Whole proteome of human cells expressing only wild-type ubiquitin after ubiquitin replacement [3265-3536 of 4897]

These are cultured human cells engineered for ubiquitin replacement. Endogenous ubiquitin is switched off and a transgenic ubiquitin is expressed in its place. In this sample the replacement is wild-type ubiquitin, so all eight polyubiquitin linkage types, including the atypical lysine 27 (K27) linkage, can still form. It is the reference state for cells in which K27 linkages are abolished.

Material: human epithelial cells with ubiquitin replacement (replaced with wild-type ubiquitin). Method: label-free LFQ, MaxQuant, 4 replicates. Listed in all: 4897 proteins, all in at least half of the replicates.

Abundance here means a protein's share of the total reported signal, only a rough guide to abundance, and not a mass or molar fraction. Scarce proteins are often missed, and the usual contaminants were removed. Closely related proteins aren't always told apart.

Rank	Symbol	Description	Amount (ppm)	Detected in
3265	DPY19L1	Protein C-mannosyl-transferase DPY19L1	13	4/4
3266	GPAT3	Glycerol-3-phosphate acyltransferase 3	13	4/4
3267	UPF3B	Regulator of nonsense transcripts 3B	13	4/4
3268	PIN4	Peptidyl-prolyl cis-trans isomerase NIMA-interacting 4	13	4/4
3269	DNAJB4	DnaJ homolog subfamily B member 4	13	4/4
3270	PLGRKT	Plasminogen receptor (KT)	13	4/4
3271	DR1	Protein Dr1	13	4/4
3272	DAPK3	Death-associated protein kinase 3	13	4/4
3273	SPIN1	Spindlin-1	13	4/4
3274	ZNF593	Zinc finger protein 593	13	4/4
3275	ITPR3	Inositol 1,4,5-trisphosphate-gated calcium channel ITPR3	13	4/4
3276	SDHAF2	Succinate dehydrogenase assembly factor 2, mitochondrial	13	4/4
3277	MYO5A	Unconventional myosin-Va	13	4/4
3278	CCDC93	Coiled-coil domain-containing protein 93	13	4/4
3279	SURF6	Surfeit locus protein 6	13	4/4
3280	SCAMP2	Secretory carrier-associated membrane protein 2	13	4/4
3281	NT5C	5'(3')-deoxyribonucleotidase, cytosolic type	13	4/4
3282	JAGN1	Protein jagunal homolog 1	13	4/4
3283	PTRHD1	Putative peptidyl-tRNA hydrolase PTRHD1	13	4/4
3284	NBAS	NBAS subunit of NRZ tethering complex	13	4/4
3285	TAOK1	Serine/threonine-protein kinase TAO1	13	4/4
3286	NAF1	H/ACA ribonucleoprotein complex non-core subunit NAF1	13	4/4
3287	RP9	Retinitis pigmentosa 9 protein	13	4/4
3288	SLC27A1	Long-chain fatty acid transport protein 1	13	4/4
3289	MCL1	Induced myeloid leukemia cell differentiation protein Mcl-1	13	4/4
3290	USP42	Ubiquitin carboxyl-terminal hydrolase 42	13	4/4
3291	BRCC3	Lys-63-specific deubiquitinase BRCC36	13	4/4
3292	ASPSCR1	Tether containing UBX domain for GLUT4	13	4/4
3293	SH3GLB2	Endophilin-B2	13	4/4
3294	ACTR10	Actin-related protein 10	13	4/4
3295	CDC40	Pre-mRNA-processing factor 17	13	4/4
3296	SUGP1	SURP and G-patch domain-containing protein 1	13	4/4
3297	RETREG3	Reticulophagy regulator 3	13	4/4
3298	TUT1	Speckle targeted PIP5K1A-regulated poly(A) polymerase	13	4/4
3299	KMT2A	Histone-lysine N-methyltransferase 2A	13	4/4
3300	PPP2R5C	Serine/threonine-protein phosphatase 2A 56 kDa regulatory subunit gamma isoform	13	4/4
3301	RBBP6	E3 ubiquitin-protein ligase RBBP6	13	4/4
3302	GPATCH8	G patch domain-containing protein 8	13	4/4
3303	PLS1	Plastin-1	13	4/4
3304	CACTIN	Splicing factor Cactin	13	4/4
3305	ANO6	Anoctamin-6	13	4/4
3306	SELENOT	Thioredoxin reductase-like selenoprotein T	13	4/4
3307	SRXN1	Sulfiredoxin-1	13	4/4
3308	MOCS2	Molybdopterin synthase catalytic subunit	13	4/4
3309	SP3	Transcription factor Sp3	13	4/4
3310	BTAF1	TATA-binding protein-associated factor 172	13	4/4
3311	GLIPR2	Golgi-associated plant pathogenesis-related protein 1	13	4/4
3312	DYNLT1	Dynein light chain Tctex-type 1	13	4/4
3313	RBP1	Retinol-binding protein 1	13	4/4
3314	ALG10/ALG10B	Dol-P-Glc:Glc(2)Man(9)GlcNAc(2)-PP-Dol alpha-1,2-glucosyltransferase	13	4/4
3315	LYPLA1	Acyl-protein thioesterase 1	13	4/4
3316	BPNT1	3'(2'),5'-bisphosphate nucleotidase 1	13	4/4
3317	HSPA13	Heat shock 70 kDa protein 13	13	4/4
3318	SPC24	Kinetochore protein Spc24	13	4/4
3319	MYO5C	Unconventional myosin-Vc	13	3/4
3320	BET1	BET1 homolog	13	4/4
3321	TMEM30A	Cell cycle control protein 50A	13	4/4
3322	HECTD1	E3 ubiquitin-protein ligase HECTD1	13	4/4
3323	YJU2	Splicing factor YJU2	13	4/4
3324	TXNL4B	Thioredoxin-like protein 4B	13	4/4
3325	SPEN	Msx2-interacting protein	13	4/4
3326	TPD52	Tumor protein D52	13	4/4
3327	POLR3A	DNA-directed RNA polymerase III subunit RPC1	13	4/4
3328	RUNX1	Runt-related transcription factor 1	13	4/4
3329	PEX3	Peroxisomal biogenesis factor 3	13	4/4
3330	VPS28	Vacuolar protein sorting-associated protein 28 homolog	13	4/4
3331	CDH13	Cadherin-13	13	4/4
3332	EMSY	BRCA2-interacting transcriptional repressor EMSY	13	4/4
3333	CENPB	Major centromere autoantigen B	13	4/4
3334	CDK5	Cyclin-dependent kinase 5	13	4/4
3335	GNPAT	Dihydroxyacetone phosphate acyltransferase	13	4/4
3336	CEP170	Centrosomal protein of 170 kDa	13	4/4
3337	GFER	FAD-linked sulfhydryl oxidase ALR	13	4/4
3338	TMBIM6	Bax inhibitor 1	13	4/4
3339	GCDH	Glutaryl-CoA dehydrogenase, mitochondrial	13	4/4
3340	GOSR1	Golgi SNAP receptor complex member 1	12	4/4
3341	MPHOSPH8	M-phase phosphoprotein 8	12	4/4
3342	GTF2H1	General transcription factor IIH subunit 1	12	4/4
3343	CHCHD5	Coiled-coil-helix-coiled-coil-helix domain-containing protein 5	12	4/4
3344	MT-CO3	Cytochrome c oxidase subunit 3	12	4/4
3345	CSNK1G1	Casein kinase I isoform gamma-1	12	4/4
3346	TAF5	Transcription initiation factor TFIID subunit 5	12	4/4
3347	CCNH	Cyclin-H	12	4/4
3348	AMBRA1	Activating molecule in BECN1-regulated autophagy protein 1	12	4/4
3349	TRIML2	Probable E3 ubiquitin-protein ligase TRIML2	12	4/4
3350	PHIP	PH-interacting protein	12	4/4
3351	NSMCE2	E3 SUMO-protein ligase NSE2	12	4/4
3352	DBR1	Lariat debranching enzyme	12	4/4
3353	STK10	Serine/threonine-protein kinase 10	12	4/4
3354	PLPP2	Phospholipid phosphatase 2	12	4/4
3355	MALSU1	Mitochondrial assembly of ribosomal large subunit protein 1	12	4/4
3356	COMMD5	COMM domain-containing protein 5	12	4/4
3357	GM2A	Ganglioside GM2 activator	12	4/4
3358	EZH2	Histone-lysine N-methyltransferase EZH2	12	4/4
3359	POLR1F	DNA-directed RNA polymerase I subunit RPA43	12	4/4
3360	BOLA2	BolA-like protein 2	12	4/4
3361	MED24	Mediator of RNA polymerase II transcription subunit 24	12	4/4
3362	AGL	Glycogen debranching enzyme	12	4/4
3363	EPS8L2	Epidermal growth factor receptor kinase substrate 8-like protein 2	12	4/4
3364	SMYD5	Protein-lysine N-trimethyltransferase SMYD5	12	4/4
3365	GTF2H4	General transcription factor IIH subunit 4	12	4/4
3366	ODR4	Protein odr-4 homolog	12	4/4
3367	ARHGAP17	Rho GTPase-activating protein 17	12	4/4
3368	UACA	Uveal autoantigen with coiled-coil domains and ankyrin repeats	12	4/4
3369	HSPE1-MOB4	10 kDa heat shock protein, mitochondrial	12	4/4
3370	USP16	Ubiquitin carboxyl-terminal hydrolase 16	12	4/4
3371	POU2F1/POU2F3	POU domain, class 2, transcription factor 1	12	4/4
3372	ZNF888/ZNF28/ZNF765/…	Zinc finger protein 888	12	4/4
3373	NRAS	GTPase NRas	12	4/4
3374	ACADS	Short-chain specific acyl-CoA dehydrogenase, mitochondrial	12	4/4
3375	CHEK1	Serine/threonine-protein kinase Chk1	12	4/4
3376	GCC2	GRIP and coiled-coil domain-containing protein 2	12	4/4
3377	TRUB1	Pseudouridylate synthase TRUB1	12	4/4
3378	ATG3	Ubiquitin-like-conjugating enzyme ATG3	12	4/4
3379	ATP6V1G1	V-type proton ATPase subunit G 1	12	4/4
3380	RSRC2	Arginine/serine-rich coiled-coil protein 2	12	4/4
3381	ECD	Protein ecdysoneless homolog	12	4/4
3382	STK4	Serine/threonine-protein kinase 4	12	4/4
3383	BCS1L	Mitochondrial chaperone BCS1	12	4/4
3384	SYAP1	Synapse-associated protein 1	12	4/4
3385	SETX	Probable helicase senataxin	12	4/4
3386	RFWD3	E3 ubiquitin-protein ligase RFWD3	12	4/4
3387	ZNF609	Zinc finger protein 609	12	4/4
3388	ZDHHC5	Palmitoyltransferase ZDHHC5	12	4/4
3389	ORMDL1	ORM1-like protein 1	12	4/4
3390	LAMB1	Laminin subunit beta-1	12	4/4
3391	VAC14	Protein VAC14 homolog	12	4/4
3392	BIN3	Bridging integrator 3	12	4/4
3393	CDKN2AIPNL	CDKN2AIP N-terminal-like protein	12	4/4
3394	TASOR	Protein TASOR	12	4/4
3395	TTC4	Tetratricopeptide repeat protein 4	12	4/4
3396	MED12	Mediator of RNA polymerase II transcription subunit 12	12	4/4
3397	DHPS	Deoxyhypusine synthase	12	4/4
3398	PIP4K2A	Phosphatidylinositol 5-phosphate 4-kinase type-2 alpha	12	4/4
3399	RHOF	Rho-related GTP-binding protein RhoF	12	4/4
3400	BLM	RecQ-like DNA helicase BLM	12	4/4
3401	OGA	Protein O-GlcNAcase	12	4/4
3402	METTL15	12S rRNA N(4)-cytidine methyltransferase METTL15	12	4/4
3403	TMEM209	Transmembrane protein 209	12	4/4
3404	DNTTIP1	Deoxynucleotidyltransferase terminal-interacting protein 1	12	4/4
3405	CADM4	Cell adhesion molecule 4	12	4/4
3406	M0QYT0	RRM domain-containing protein	12	4/4
3407	SMC5	Structural maintenance of chromosomes protein 5	12	4/4
3408	EHBP1L1	EH domain-binding protein 1-like protein 1	12	4/4
3409	MRPS18A	Large ribosomal subunit protein mL66	12	4/4
3410	STRBP	Spermatid perinuclear RNA-binding protein	12	4/4
3411	MPG	DNA-3-methyladenine glycosylase	12	4/4
3412	MIEF1	Mitochondrial ribosome and complex I assembly factor AltMIEF1	12	4/4
3413	POLD3	DNA polymerase delta subunit 3	12	4/4
3414	SEC61G	Protein transport protein Sec61 subunit gamma	12	4/4
3415	SLC12A7	Solute carrier family 12 member 7	12	4/4
3416	ANO10	Anoctamin-10	12	4/4
3417	WASHC4	WASH complex subunit 4	12	4/4
3418	CRABP2	Cellular retinoic acid-binding protein 2	12	4/4
3419	HELLS	Lymphoid-specific helicase	12	4/4
3420	SOX9	Transcription factor SOX-9	12	4/4
3421	MPC2	Mitochondrial pyruvate carrier 2	12	4/4
3422	MAFF	Transcription factor MafF	12	4/4
3423	RANBP6	Ran-binding protein 6	11	4/4
3424	PIH1D1	PIH1 domain-containing protein 1	11	4/4
3425	EXOC6B	Exocyst complex component 6B	11	4/4
3426	CCZ1/CCZ1B	Vacuolar fusion protein CCZ1 homolog	11	4/4
3427	ZNF22	Zinc finger protein 22	11	4/4
3428	RMND1	Required for meiotic nuclear division protein 1 homolog	11	4/4
3429	ABRAXAS2	BRISC complex subunit Abraxas 2	11	4/4
3430	INTS14	Integrator complex subunit 14	11	4/4
3431	TTI2	TELO2-interacting protein 2	11	4/4
3432	ITSN2	Intersectin-2	11	4/4
3433	KNOP1	Lysine-rich nucleolar protein 1	11	4/4
3434	COQ6	Ubiquinone biosynthesis monooxygenase COQ6, mitochondrial	11	4/4
3435	NCAPG2	Condensin-2 complex subunit G2	11	4/4
3436	DYNLL2	Dynein light chain 2, cytoplasmic	11	4/4
3437	DBT	Lipoamide acyltransferase component of branched-chain alpha-keto acid dehydrogenase complex, mitochondrial	11	4/4
3438	RBMS2	RNA-binding motif, single-stranded-interacting protein 2	11	4/4
3439	POP4	Ribonuclease P protein subunit p29	11	4/4
3440	NRP1	Neuropilin-1	11	4/4
3441	STEEP1	STING ER exit protein	11	4/4
3442	INTS10	Integrator complex subunit 10	11	4/4
3443	PSMG3	Proteasome assembly chaperone 3	11	4/4
3444	NF1	Neurofibromin	11	4/4
3445	GCLM	Glutamate--cysteine ligase regulatory subunit	11	4/4
3446	TARBP2	RISC-loading complex subunit TARBP2	11	4/4
3447	ATP5MJ	ATP synthase F(0) complex subunit j, mitochondrial	11	4/4
3448	CXADR	Coxsackievirus and adenovirus receptor	11	4/4
3449	POGLUT3	Protein O-glucosyltransferase 3	11	4/4
3450	LTV1	Protein LTV1 homolog	11	4/4
3451	PAK1	Serine/threonine-protein kinase PAK 1	11	4/4
3452	WBP2	WW domain-binding protein 2	11	4/4
3453	PAK4	Serine/threonine-protein kinase PAK 4	11	4/4
3454	GINS1	DNA replication complex GINS protein PSF1	11	4/4
3455	RABL3	Rab-like protein 3	11	4/4
3456	CPSF4	Cleavage and polyadenylation specificity factor subunit 4	11	4/4
3457	RFK	Riboflavin kinase	11	4/4
3458	SCAMP1	Secretory carrier-associated membrane protein 1	11	4/4
3459	TNS1	Tensin-1	11	4/4
3460	CERS6	Ceramide synthase 6	11	4/4
3461	IFIT5	Interferon-induced protein with tetratricopeptide repeats 5	11	4/4
3462	FOXRED1	FAD-dependent oxidoreductase domain-containing protein 1	11	4/4
3463	PNKP	Bifunctional polynucleotide phosphatase/kinase	11	4/4
3464	BABAM1	BRISC and BRCA1-A complex member 1	11	4/4
3465	TLE3	Transducin-like enhancer protein 3	11	4/4
3466	OSTF1	Osteoclast-stimulating factor 1	11	4/4
3467	NSD2	Histone-lysine N-methyltransferase NSD2	11	4/4
3468	MIDEAS	Mitotic deacetylase-associated SANT domain protein	11	4/4
3469	CRACR2A	EF-hand calcium-binding domain-containing protein 4B	11	4/4
3470	FAM83G	Protein FAM83G	11	4/4
3471	LPCAT3	Lysophospholipid acyltransferase 5	11	4/4
3472	ANAPC10	Anaphase-promoting complex subunit 10	11	4/4
3473	TBK1	Serine/threonine-protein kinase TBK1	11	4/4
3474	UTRN	Utrophin	11	4/4
3475	DUS3L	tRNA-dihydrouridine(47) synthase [NAD(P)(+)]-like	11	4/4
3476	FAS	Tumor necrosis factor receptor superfamily member 6	11	4/4
3477	SDC1	Syndecan-1	11	4/4
3478	MIA2	Melanoma inhibitory activity protein 2	11	4/4
3479	TRIM24	Transcription intermediary factor 1-alpha	11	4/4
3480	ARID1B	AT-rich interactive domain-containing protein 1B	11	4/4
3481	URM1	Ubiquitin-related modifier 1	11	4/4
3482	RUSF1	RUS family member 1	11	4/4
3483	ZMAT2	Zinc finger matrin-type protein 2	11	4/4
3484	TRMT1L	tRNA (guanine(27)-N(2))-dimethyltransferase	11	4/4
3485	SLC20A1	Sodium-dependent phosphate transporter 1	11	4/4
3486	PHF14	PHD finger protein 14	11	4/4
3487	SLC25A15	Mitochondrial ornithine transporter 1	11	4/4
3488	C19orf25	UPF0449 protein C19orf25	11	4/4
3489	NCS1	Neuronal calcium sensor 1	11	4/4
3490	APPL1	DCC-interacting protein 13-alpha	11	4/4
3491	MEF2D	Myocyte-specific enhancer factor 2D	11	4/4
3492	NOL12	Nucleolar protein 12	11	4/4
3493	WDR6	tRNA (34-2'-O)-methyltransferase regulator WDR6	11	4/4
3494	POLA2	DNA polymerase alpha subunit B	11	4/4
3495	IGBP1	Immunoglobulin-binding protein 1	11	4/4
3496	CSK	Tyrosine-protein kinase CSK	11	4/4
3497	OAS3	2'-5'-oligoadenylate synthase 3	11	4/4
3498	QDPR	Dihydropteridine reductase	11	4/4
3499	ERCC3	General transcription and DNA repair factor IIH helicase/translocase subunit XPB	11	4/4
3500	PAK1IP1	p21-activated protein kinase-interacting protein 1	11	4/4
3501	CA2	Carbonic anhydrase 2	11	4/4
3502	GOLM2	Protein GOLM2	11	4/4
3503	ECI2	Enoyl-CoA delta isomerase 2	11	4/4
3504	TUBGCP4	Gamma-tubulin complex component 4	11	4/4
3505	AASS	Alpha-aminoadipic semialdehyde synthase, mitochondrial	11	4/4
3506	DNAJC3	DnaJ homolog subfamily C member 3	11	4/4
3507	MRPS12	Small ribosomal subunit protein uS12m	11	4/4
3508	RBX1	E3 ubiquitin-protein ligase RBX1	11	4/4
3509	REPIN1	DNA-binding protein REPIN1	11	4/4
3510	ARPC5	Actin-related protein 2/3 complex subunit 5	11	4/4
3511	TCF20	Transcription factor 20	11	4/4
3512	RPRD1A	Regulation of nuclear pre-mRNA domain-containing protein 1A	11	4/4
3513	SERPINB8	Serpin B8	11	4/4
3514	CALCOCO2	Calcium-binding and coiled-coil domain-containing protein 2	11	4/4
3515	TMEM41A	Transmembrane protein 41A	11	4/4
3516	EPN2	Epsin-2	11	4/4
3517	VPS26B	Vacuolar protein sorting-associated protein 26B	11	4/4
3518	CBLL1	E3 ubiquitin-protein ligase Hakai	11	4/4
3519	NARS2	Asparaginyl-tRNA synthetase	11	4/4
3520	MED20	Mediator of RNA polymerase II transcription subunit 20	11	4/4
3521	CDKN1A	Cyclin-dependent kinase inhibitor 1	11	4/4
3522	RAB5A	Ras-related protein Rab-5A	11	4/4
3523	POLR2D	DNA-directed RNA polymerase II subunit RPB4	11	4/4
3524	ARHGEF18	Rho guanine nucleotide exchange factor 18	11	4/4
3525	HSPB8	Heat shock protein beta-8	11	4/4
3526	EMC10	ER membrane protein complex subunit 10	11	4/4
3527	WASH3P/WASH2P/WASH6P/…	Putative WAS protein family homolog 3	11	4/4
3528	CHCHD1	Small ribosomal subunit protein mS37	11	4/4
3529	NHSL3	NHS-like protein 3	11	4/4
3530	INIP	SOSS complex subunit C	10	4/4
3531	DDX31	ATP-dependent DNA helicase DDX31	10	4/4
3532	TOR1B	Torsin-1B	10	4/4
3533	ARMC8	Armadillo repeat-containing protein 8	10	4/4
3534	TOP3A	DNA topoisomerase 3-alpha	10	4/4
3535	BCAM	Basal cell adhesion molecule	10	4/4
3536	PPP1R14B	Protein phosphatase 1 regulatory subunit 14B	10	4/4